ELP1 (Elongator complex protein 1), Chlorocebus sabaeus [A0A0D9RGA8]

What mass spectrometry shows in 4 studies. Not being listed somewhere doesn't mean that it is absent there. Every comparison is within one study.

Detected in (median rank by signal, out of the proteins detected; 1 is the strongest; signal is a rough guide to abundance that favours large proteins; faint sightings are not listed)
  Vero E6 cells	rank 1400 of 5100 (2 studies, 350 to 2400)
  COS-7 cells	rank 2900 of 7900 (1 study)
  Vero E6 cells (Chlorocebus sabaeus with Severe acute respiratory syndrome coronavirus 2)	rank 2200 of 4400 (3 studies, 620 to 2600)